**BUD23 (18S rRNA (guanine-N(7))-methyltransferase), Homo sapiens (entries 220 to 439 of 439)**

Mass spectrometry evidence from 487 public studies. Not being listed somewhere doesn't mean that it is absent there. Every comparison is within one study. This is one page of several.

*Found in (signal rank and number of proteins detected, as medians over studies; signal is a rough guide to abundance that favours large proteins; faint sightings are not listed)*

- stem cell-derived islets; no. 3200 of 4700 (1 study)
- bladder cancer cell lines; no. 3300 of 4900 (1 study)
- MCF10A cells; no. 4100 of 7400 (3 studies, 3500 to 4300)
- peripheral blood leukemia cells; no. 3600 of 5800 (1 study)
- HaCaT cells (Homo sapiens with Human alphaherpesvirus 1); no. 3600 of 5800 (1 study)
- MV4-11 cells; no. 3900 of 6700 (5 studies, 3000 to 4600)
- glioblastoma cells; no. 4500 of 8700 (2 studies, 3100 to 5800)
- A549 cells (Homo sapiens with Human adenovirus C serotype 5); no. 3600 of 5600 (1 study)
- tumor pericytes; no. 3600 of 5600 (1 study)
- MOLT-4 cells; no. 3600 of 5600 (2 studies, 3400 to 3900)
- EGI-1 cells; no. 3700 of 5800 (1 study)
- colorectal cancer organoids; no. 3900 of 6300 (2 studies, 3600 to 4100)
- pancreatic islets; no. 4000 of 6900 (1 study)
- iPSC-derived myoblasts; no. 3700 of 5700 (1 study)
- testis; no. 3700 of 5700 (1 study)
- DKFZ-BT40 cells; no. 3700 of 5600 (1 study)
- EOL-1 cells; no. 3800 of 5900 (1 study)
- SIG-M5 cells; no. 3800 of 5800 (1 study)
- memory T cells; no. 3700 of 5500 (1 study)
- hepatocytes; no. 3600 of 5200 (1 study)
- embryoid bodies; no. 4300 of 7200 (1 study)
- stem cell-derived cerebral organoids; no. 3700 of 5600 (1 study)
- AMO-1 cells; no. 3600 of 5300 (1 study)
- KG-1a cells; no. 3900 of 6000 (1 study)
- JHOC-5 cells; no. 4200 of 6900 (2 studies, 3300 to 5100)
- jejunal mucosa; no. 4100 of 6400 (1 study)
- ovarian tumor; no. 4600 of 8100 (2 studies, 4400 to 4700)
- NALM-6 cells; no. 4600 of 8100 (1 study)
- ovarian clear cell carcinoma cells; no. 4000 of 6100 (1 study)
- leukemic stem/progenitor cells; no. 4500 of 7800 (1 study)
- pancreatic neuroendocrine neoplasm; no. 4300 of 7000 (1 study)
- renal proximal tubular epithelial cells (Homo sapiens with BK polyomavirus); no. 4500 of 7500 (1 study)
- SaOS-2 cells; no. 4300 of 7000 (1 study)
- pericytes; no. 4200 of 6500 (1 study)
- K029A cells; no. 4200 of 6600 (1 study)
- Mono-Mac-6 cells; no. 4000 of 6000 (1 study)
- 1BR3-hTERT cells; no. 4500 of 7400 (1 study)
- GSC456 glioblastoma stem cells; no. 4300 of 7000 (1 study)
- OV231 cells; no. 4400 of 7200 (1 study)
- exocrine pancreas; no. 4300 of 6700 (1 study)
- peripheral blood mononuclear cells; no. 4300 of 6600 (1 study)
- hepatic stellate cells; no. 4200 of 6400 (1 study)
- foreskin fibroblasts; no. 5000 of 9000 (1 study)
- OCI-AML5 cells; no. 4100 of 5900 (1 study)
- OCI-AML2 cells; no. 4100 of 6100 (1 study)
- Huh7 cells; no. 4600 of 7600 (7 studies, 2100 to 6500)
- renal proximal tubular epithelial cells; no. 4600 of 7500 (1 study)
- iPSC-derived endothelial cells; no. 4400 of 6700 (1 study)
- SET-2 cells; no. 4100 of 5900 (1 study)
- MCF7 and T47D cells; no. 4600 of 7400 (1 study)
- iPSC-derived cardiomyocytes; no. 5700 of 11000 (1 study)
- pericytes (Homo sapiens with Human immunodeficiency virus 1 with Severe acute respiratory syndrome coronavirus 2); no. 4400 of 6500 (1 study)
- osteoblasts; no. 4600 of 7100 (1 study)
- 293T cells (Homo sapiens with Severe acute respiratory syndrome coronavirus 2); no. 4700 of 7600 (1 study)
- Ewing sarcoma cells; no. 4700 of 7300 (1 study)
- 293T cells; no. 4800 of 7600 (1 study)
- prostate cancer organoids; no. 4600 of 7100 (1 study)
- ARPE-19 cells; no. 5000 of 8300 (1 study)
- pericytes (Homo sapiens with Severe acute respiratory syndrome coronavirus 2); no. 4500 of 6500 (1 study)
- Calu-3 cells (Homo sapiens with Severe acute respiratory syndrome coronavirus 2); no. 4800 of 7400 (3 studies, 3400 to 5000)
- LPS141 cells; no. 4500 of 6600 (1 study)
- umbilical vein endothelial cells; no. 4600 of 6700 (1 study)
- colorectal tumor; no. 5600 of 10000 (1 study)
- BJ-5ta cells; no. 4500 of 6400 (1 study)
- SNU-423 cells; no. 4600 of 6600 (1 study)
- colon goblet cells; no. 4600 of 6800 (1 study)
- kidney tubular epithelial cells; no. 5400 of 9200 (1 study)
- iPSC-derived neuronal cells; no. 4900 of 7600 (1 study)
- LNCaP AI cells; no. 4700 of 6700 (1 study)
- lung; no. 5700 of 9800 (2 studies, 5100 to 6200)
- iPSC-derived neural cells; no. 5400 of 8300 (1 study)
- urothelial cells (Homo sapiens with BK polyomavirus); no. 5200 of 7500 (1 study)
- Huh7 cells (Homo sapiens with Severe acute respiratory syndrome coronavirus 2); no. 5200 of 7600 (1 study)
- urothelial cells; no. 5200 of 7500 (1 study)
- iPSC-derived macrophages; no. 6000 of 9100 (1 study)

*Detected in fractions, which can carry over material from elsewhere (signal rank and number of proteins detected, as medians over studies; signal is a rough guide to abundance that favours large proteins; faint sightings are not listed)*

- U2OS cells, nucleus; no. 840 of 3100 (1 study)
- IMR-90 cells, insoluble fraction; no. 2000 of 7300 (1 study)
- IMR-90 cells, soluble fraction; no. 2100 of 7100 (1 study)

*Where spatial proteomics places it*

- nucleus; Flp-In 293 cells, CFBE41o- cells
- proteasome; A549 cells

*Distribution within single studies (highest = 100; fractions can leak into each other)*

- SK-BR-3 cells 100, HCC1569 cells 98, BT-549 cells 66, HCC70 cells 61, down to LCC2 cells 50
- embryonic stem cells 100, foreskin fibroblasts 59, embryoid bodies 48
- RS4;11 cells 100, PLB-985 cells 96, NB4 cells 94, UT-7 cells 79, down to MOLM-13 cells 25
- SK-MEL-3 cells 100, SH-4 cells 59, G-361 cells 48, SK-MEL-1 cells 27, down to RPMI-7951 cells 22
- HCT116 cells 100, HEK293T cells 63, U2OS cells 52, RPE1 cells 40
- HuH-6 cells 100, PLC/PRF/5 cells 98, HLF cells 90, PH5CH hepatocytes 83, down to SNU-387 cells 33
- SK-MEL-2 cells 100, Jurkat cells 91, A431 cells 88, NCI-H2030 cells 86, down to NCI-H1975 cells 44
- MIA PaCa-2 cells 100, AsPC-1 cells 68, PANC-1 cells 21, SW1990 cells 18, down to HPAC cells 4
- Huh-6 cells 100, PLC/PRF/5 cells 98, HLF cells 89, PH5CH cells 82, down to SNU-387 cells 33

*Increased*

- 22Rv1 prostate cancer cells vs benign RWPE-1 cells, both in MEM — human 22Rv1 prostate cancer cells vs human RWPE-1 benign prostate epithelial cells — 1.7× (n=3)
- EBV infection (2 days) vs uninfected — primary B cells isolated from human peripheral blood and cultured — 1.7× (n=3)
- MG132 vs DMSO in complete medium — human HEK293T cells — 3.9× (n=4)
- MLN4924 vs DMSO in complete medium — human HEK293T cells — 2.4× (n=4)
- MG132 vs DMSO in cysteine-free medium — human HEK293T cells — 2.1× (n=4)
- MG132 (from 2 h after infection) vs no MG132, in vaccinia virus infection at 12 h — human HFFF-TERT fibroblasts — 1.8× (n=3)
- elesclomol with CuCl2 vs vehicle (DMSO) — human HT-1080 fibrosarcoma cells — 1.3× (n=3)
- iPSC 201B7 vs parental dermal fibroblasts — human induced pluripotent stem cells 201B7 vs human dermal fibroblasts HDF1388 in culture — 1.8× (n=3)
- passage 0 vs day 17 of differentiation — human induced pluripotent stem cells differentiated into keratinocytes in culture — 1.6× (n=5)
- pitavastatin plus GGPP vs pitavastatin alone, in BRAF-inhibitor resistant cells — human K029A melanoma cells — 1.3× (n=3)
- wild-type CXCR4 overexpression vs control — human MDA-MB-231 breast cancer cells — 7.9× (n=3)
- PRLX-93936 (500 nM, 10 h) vs DMSO — human PANC-1 pancreatic cancer cells — 1.7× (n=3)
- signet ring carcinoma cells vs non-cancerous epithelial cells — laser-microdissected cells from formalin-fixed prostate tissue of a patient with signet ring cell carcinoma — 2.2× (n=3)
- 12 h after enzymatic dissociation vs undissociated monolayer — human induced pluripotent stem cell-derived retinal pigment epithelium monolayers — 1.5× (n=3)
- 48 h after enzymatic dissociation vs undissociated monolayer — human induced pluripotent stem cell-derived retinal pigment epithelium monolayers — 1.3× (n=3)
- heterozygous USP7 knockout vs wild type, undifferentiated — human SH-SY5Y neuroblastoma cells — 1.9× (n=3)
- M2-like polarization (IL-4 + IL-13) vs M0 macrophages — PMA-differentiated human THP-1 macrophages — 1.6× (n=3)
- TBXT-inhibiting DARPin D4 vs control DARPin E3_5, both with non-targeting sgRNA — human UM-Chor1 chordoma cells expressing Cas9 — 1.7× (n=3)

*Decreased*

- gefitinib (48 h) vs untreated, both with control siRNA — human A431 epidermoid carcinoma cells — 1.4× (n=3)
- RTCB knockout vs non-targeting control, both pre-treated with interferon alpha — human A549 lung adenocarcinoma cells pre-treated with interferon alpha — 1.5× (n=4)
- tazemetostat vs DMSO, wild-type HIV-1 infection — human CD4+ T cells infected in vitro with wild-type HIV-1 — 1.7× (n=6)
- differentiated cells vs stem cells — differentiated epithelial cells of human colon organoids grown in vitro vs stem cells of human colon organoids grown in vitro — 2.1× (n=3)
- cortical organoids (IDMA medium) vs undifferentiated iPSCs — 10-week cortical organoids differentiated from human induced pluripotent stem cells vs human induced pluripotent stem cells (UCLiOO017-A-1 line) — 6.8× (n=3)
- covalent PIN1 inhibitor CL41 vs DMSO — cultured human cells — 1.3× (n=2)
- LIN28B siRNA vs non-targeting control siRNA — human Daoy medulloblastoma cells — 1.7× (n=3)
- embryoid body differentiation vs undifferentiated stem cells — embryoid bodies differentiated from human H9 embryonic stem cells vs human H9 embryonic stem cells — 1.4× (n=3)
- embryoid body differentiation vs undifferentiated stem cells — embryoid bodies differentiated from human HS980 embryonic stem cells vs human HS980 embryonic stem cells — 2.1× (n=3)
- doxycycline-induced EWSR1-ERG knockdown vs untreated — human EW-3 Ewing sarcoma cells with doxycycline-inducible EWSR1-ERG shRNA — 1.6× (n=3)
- YRDC knockdown vs control knockdown, both in high threonine medium — human GSC456 glioblastoma stem cells — 1.5× (n=4)
- IFNα2a vs untreated, in USP18 knockout — human HAP1 cells — quantified only in KO (n=3)
- ATP5MG-tFT expression vs no fusion protein — human HEK293 Flp-In T-REx cells — quantified only in no fusion (n=4)
- doxycycline induction of GFP-TDP-43 wild type vs uninduced — human HEK-293 cells with a doxycycline-inducible GFP-TDP-43 wild type transgene — 1.9× (n=4)
- BI03058451 (1 µM, 24 h) vs DMSO — human HEK293 cells — 1.3× (n=3)
- cycloheximide (100 µg/ml, 24 h) vs DMSO — human HEK293 cells — 1.3× (n=3)
- CC-885 (1 µM, 24 h) vs DMSO — human HEK293 cells — 1.3× (n=3)
- doxycycline-induced AFG3L2 E408Q vs uninduced (DMSO) — human HEK cells with inducible His-tagged AFG3L2 — 1.6× (n=5)
- chronic heat stress 39 °C for 1 day vs 37 °C, Hsp90α knockout — human HEK293T cells — 1.7× (n=3)
- chronic heat stress 39 °C for 4 days vs 37 °C, Hsp90α knockout — human HEK293T cells — 1.8× (n=3)
- chronic heat stress 39 °C for 4 days vs 37 °C, Hsp90β knockout — human HEK293T cells — 1.6× (n=3)
- DMAC1 knockout vs wild type — human HEK293T cells — 1.7× (n=3)
- 14 days on 2D polystyrene vs day 0 — CD34-positive hematopoietic stem cells from mobilized peripheral blood of healthy donors, expanded in vitro — 1.6× (n=4)
- 14 days on 3D PDMS scaffolds vs day 0 — CD34-positive hematopoietic stem cells from mobilized peripheral blood of healthy donors, expanded in vitro — 2.9× (n=4)
- narciclasine (24 h) vs DMSO — human HMC3 microglial cells — 1.6× (n=3)
- Torin2 (24 h) vs DMSO — human HMC3 microglial cells — 2.2× (n=3)
- miR-940 overexpression vs control pre-miR transfection — human HT-1080 fibrosarcoma cells — 1.7× (n=4)
- PHD2 and GSTP1 double knockout vs control — human HT29 colorectal cancer cells — 1.7× (n=3)
- 50 µM mitragynine (24 h) vs DMSO vehicle — human HT-29 colorectal adenocarcinoma cells — 1.5× (n=5)
- MERS-CoV infection (24 h) vs mock — human Huh7 hepatoma cells — 1.4× (n=3)
- replicative senescent vs proliferative, both ATP-supplemented — NP-40-insoluble fraction of human IMR90 lung fibroblasts — 1.6× (n=4)
- replicative senescent vs proliferative — total lysate of human IMR90 lung fibroblasts — 1.5× (n=4)
- DMAG-17 (3 days) vs untreated — proliferative early-passage human IMR90 lung fibroblasts — 1.6× (n=3)
- serum starvation (0.01% FBS, 1 day) vs complete medium — proliferative early-passage human IMR90 lung fibroblasts — 1.6× (n=3)
- induced hepatocytes vs iPSCs, both control — induced hepatocytes differentiated from human iPSCs in culture vs human induced pluripotent stem cells — 3.8× (n=5)
- Ngn2-induced neurons (18 days) vs hiPSCs — human hiPSC-derived Ngn2-induced neurons vs human hiPSCs — 4× (n=2)
- day 8 vs day 0 of neuronal differentiation — H9 human embryonic stem cells differentiating into induced neurons by NGN2 induction — 2.1× (n=2)
- day 10 vs day 0 of neuronal differentiation — H9 human embryonic stem cells differentiating into induced neurons by NGN2 induction — 2.6× (n=2)
- day 12 vs day 0 of neuronal differentiation — H9 human embryonic stem cells differentiating into induced neurons by NGN2 induction — 1.8× (n=2)
- day 7 of neuronal induction vs undifferentiated iPSCs — human iPSC-derived cells carrying doxycycline-inducible NGN2, cultured feeder-free — 5× (n=3)
- day 14 of neuronal induction vs undifferentiated iPSCs — human iPSC-derived cells carrying doxycycline-inducible NGN2, cultured feeder-free — 3.6× (n=3)
- iPSC-derived endothelial cells (day 21) vs undifferentiated iPSCs — human iPSC-derived endothelial cells vs human induced pluripotent stem cells — 3.3× (n=3)
- day 17 of differentiation vs day 0 — human induced pluripotent stem cells differentiated into keratinocytes in culture — 2.6× (n=5)
- day 7 of neuronal differentiation vs undifferentiated iPSCs — human KOLF2.1J iPSCs differentiated into neurons in culture — 2.6× (n=5)
- day 10 of neuronal differentiation vs undifferentiated iPSCs — human KOLF2.1J iPSCs differentiated into neurons in culture — 2.2× (n=5)
- day 14 of neuronal differentiation vs undifferentiated iPSCs — human KOLF2.1J iPSCs differentiated into neurons in culture — 3.1× (n=5)
- day 21 of neuronal differentiation vs undifferentiated iPSCs — human KOLF2.1J iPSCs differentiated into neurons in culture — 3.8× (n=5)
- day 28 of neuronal differentiation vs undifferentiated iPSCs — human KOLF2.1J iPSCs differentiated into neurons in culture — 4.1× (n=5)
- day 1 vs day 0 of doxycycline-induced NGN3 differentiation — human NGN3-inducible iPSC-derived neurons (NGN3m line) differentiated in culture — 2.6× (n=3)
- day 5 vs day 0 of doxycycline-induced NGN3 differentiation — human NGN3-inducible iPSC-derived neurons (NGN3m line) differentiated in culture — 2.6× (n=3)
- day 11 of differentiation vs day 0 iPSCs — human Ff-I01 iPSCs differentiated into hepatocyte-like cells in 2D culture — 1.3× (n=3)
- day 13 of differentiation vs day 0 iPSCs — human Ff-I01 iPSCs differentiated into hepatocyte-like cells in 2D culture — 2.3× (n=3)
- day 17 of differentiation vs day 0 iPSCs — human Ff-I01 iPSCs differentiated into hepatocyte-like cells in 2D culture — 3.6× (n=2)
- day 21 of differentiation vs day 0 iPSCs — human Ff-I01 iPSCs differentiated into hepatocyte-like cells in 2D culture — 2.6× (n=3)
- apical-out suspension culture vs Matrigel culture, both in differentiation medium for 6 days — human jejunal enteroids derived from adult stem cells — 2.4× (n=4)
- pitavastatin (24 h) vs DMSO, in BRAF-inhibitor resistant cells — human K029A melanoma cells — 1.5× (n=3)
- PMA vs untreated, in SNORD127-inactivated cells — human K562 cells with SNORD127 gene inactivated — 2.3× (n=3)
- PMA vs untreated, in SNORD98-inactivated cells — human K562 cells with SNORD98 gene inactivated — 1.6× (n=4)
- ATP6V1E1 knockdown vs non-targeting control — lysosomes isolated by Lyso-IP from human K562 CRISPRi cells (total lysosomal extract) — 2.1× (n=3)
- 10 nM R1881 vs ethanol vehicle — human LNCaP cells grown in charcoal-stripped serum medium — 1.6× (n=3)
- compound T (48 h) vs DMSO — human LNCaP cells — 2.4× (n=3)
- TGF-β1 (10 days) vs untreated — human MCF10A cells — 1.4× (n=2)
- long-term estrogen deprivation vs parental regular medium — human MCF7 breast cancer cells — 1.5× (n=3)
- PLXNB2 siRNA knockdown vs control siRNA, both as clusters — human MDA-MB-231 breast cancer cells — 1.6× (n=3)
- palbociclib (7 days) vs DMSO, in serum-containing medium — human MDA-MB-231 breast cancer cells — 2.8× (n=2)
- palbociclib (7 days) vs DMSO, serum-free medium for the last 24 h — human MDA-MB-231 breast cancer cells — 2.1× (n=3)
- doxycycline-induced EWSR1-FLI1 knockdown vs untreated — human MHH-ES-1 Ewing sarcoma cells with doxycycline-inducible EWSR1-FLI1 shRNA — 1.9× (n=3)
- RMC-7977 (168 h) vs DMSO — human PANC-1 pancreatic cancer cells — 1.8× (n=3)
- 5 uM brequinar (7 days) vs DMSO — human PaTu-8902 pancreatic cancer cells — 1.5× (n=3)
- compound T (48 h) vs DMSO — human PC3 cells — 2.3× (n=3)
- diclofenac (6 h) vs untreated — primary human hepatocytes in culture — 1.8× (n=3)
- doxycycline-induced EWSR1-FLI1 knockdown vs untreated — human RD-ES Ewing sarcoma cells with doxycycline-inducible EWSR1-FLI1 shRNA — 2× (n=3)
- day 3 vs day 0 of neuronal induction, 2D culture — human ReNcell neural stem cells differentiated into neurons — 3.3× (n=2)
- day 8 vs day 0 of neuronal induction, 2D culture — human ReNcell neural stem cells differentiated into neurons — 3.3× (n=2)
- day 18 vs day 0 of neuronal induction, 2D culture — human ReNcell neural stem cells differentiated into neurons — 2.6× (n=2)
- day 3 vs day 0 of neuronal induction, 3D culture — human ReNcell neural stem cells differentiated into neurons — 2.5× (n=2); this study has 2 more such comparisons
- differentiated vs undifferentiated, wild type — human SH-SY5Y neuroblastoma cells — 3.4× (n=3)
- differentiation for 10 days vs undifferentiated, wild type — human SH-SY5Y neuroblastoma cells — 1.8× (n=3)
- hypoxia vs normoxia, both at pH 7.4 — human SW1222 colorectal cancer cells — 1.9× (n=3)
- hypoxia vs normoxia, both at pH 6.4 — human SW1222 colorectal cancer cells — 2.4× (n=3)
- acidic pH 6.4 vs pH 7.4, both in hypoxia — human SW1222 colorectal cancer cells — 1.9× (n=3)
- SW620 vs SW480 cells — human SW620 colorectal adenocarcinoma cells vs human SW480 colorectal adenocarcinoma cells — 1.5× (n=3)
- PMA-differentiated M0 macrophages vs undifferentiated THP-1 monocytes — PMA-differentiated human THP-1 macrophages vs human THP-1 cells — 2.4× (n=3)
- 2% DMSO vs N2B27 medium without DMSO — human naive pluripotent stem cells differentiated in 2D culture toward trophectoderm — 1.6×
- 10 µM L41 (72 h) vs untreated — human U251 glioblastoma cells — 1.5× (n=3)
- temozolomide for 6 days vs untreated — human U251 glioblastoma cells under continuous temozolomide treatment — 2× (n=5)
- temozolomide for 10 days vs untreated — human U251 glioblastoma cells under continuous temozolomide treatment — 2× (n=5)
- Nutlin-3a (24 h) vs DMSO, in parental cells — human U2OS osteosarcoma cells — 1.6× (n=10)
- prostratin vs untreated — human U937 promonocytic cells — 1.5× (n=3)
- DON vs untreated — human U937 promonocytic cells — 1.4× (n=3)
- DON plus prostratin vs untreated — human U937 promonocytic cells — 1.6× (n=3)

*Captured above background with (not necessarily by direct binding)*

- HA-SARS-CoV ORF9b pull-down vs control pull-down — anti-HA pull-downs from human A549 cells expressing HA-tagged viral proteins — quantified only in SARS ORF9b (n=4)
- RP11-433J24.5 microprotein pull-down vs FLAG control — anti-FLAG pull-downs from human cells expressing FLAG-tagged constructs — quantified only in RP11-433J24.5 bait (n=3)
- PHB2-BirA*-Flag pull-down vs BirA*-Flag alone — streptavidin pull-downs from human cultured cells expressing BirA*-Flag fusions — 4.2× (n=3)
- LNA phosphorothioate SSO pull-down vs beads alone — streptavidin bead pull-downs from lysates of differentiated human KM571 muscle cells — quantified only in LNA SSO (n=3)
- 2'MOE phosphorothioate SSO pull-down vs beads alone — streptavidin bead pull-downs from lysates of differentiated human KM571 muscle cells — quantified only in 2'MOE SSO (n=3)
- tcDNA phosphorothioate SSO pull-down vs beads alone — streptavidin bead pull-downs from lysates of differentiated human KM571 muscle cells — quantified only in tcDNA SSO (n=3)
- guanidine-extracted ECM-enriched fraction vs tissue lysis buffer soluble fraction — engineered vascular tissues (fibrin-based 3D hydrogels) from primary human aortic smooth muscle cells, deglycosylated — 5.2× (n=7)
- organic solvent extraction of cross-linked nucleic acid-protein complexes vs total cell lysate — human 293T cells — 4.7× (n=3)
- GFP-PP1-NIPP1 pull-down vs GFP alone — anti-GFP pull-downs from human HEK293T cells — quantified only in GFP-PP1-NIPP1 (n=3)
- GFP-WDFY2 pull-down vs GFP alone — GFP-Trap pull-downs from human hTERT-RPE1 cells stably expressing GFP-WDFY2 vs GFP-Trap pull-downs from human hTERT-RPE1 cells stably expressing GFP — quantified only in GFP-WDFY2 (n=3)

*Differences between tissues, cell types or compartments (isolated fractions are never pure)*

- nucleus vs cytoplasm in mock-infected cells — Homo sapiens cultured cells — 3.9× higher (n=4)
- foreskin fibroblasts vs H9 embryonic stem cells — Homo sapiens — 1.4× lower (n=3)
- foreskin fibroblasts vs HS980 embryonic stem cells — Homo sapiens — 1.6× lower (n=3)
- nuclear vs cytoplasmic fraction, mock-infected — Homo sapiens foreskin fibroblasts — 2.3× higher (n=3)
- nuclear fraction vs cytoplasmic fraction — Homo sapiens HEK293F cells — 2.6× higher (n=4)
- HT-29 cells vs iPSCs — Homo sapiens — 1.5× higher (n=3)
- HUVECs vs iPSCs — Homo sapiens — 2.7× lower (n=3)
- KURAMOCHI vs OVSAHO cells — Homo sapiens — 1.7× lower (n=6)
- CD44-negative GLAST-negative oligodendrocyte-like cells vs CD44-positive GLAST-positive astrocyte-like cells — sorted cells of the IDH1-mutant astrocytoma-derived line LGG275 after growth factor withdrawal — 2.2× higher (n=3)
- nucleus vs cytosol — human neural stem cells — 1.5× higher (n=4)
- hSYN1::dTomato+ neurons vs SOX2::EGFP+ progenitors at day 40 — Homo sapiens — 1.6× lower (n=3)

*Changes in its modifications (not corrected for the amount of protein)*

- S248 phosphorylation (O43709): 30 min anti-IgM stimulation vs unstimulated, both with DMSO solvent — human BL-2 Burkitt lymphoma cells — 1.8× higher (n=2)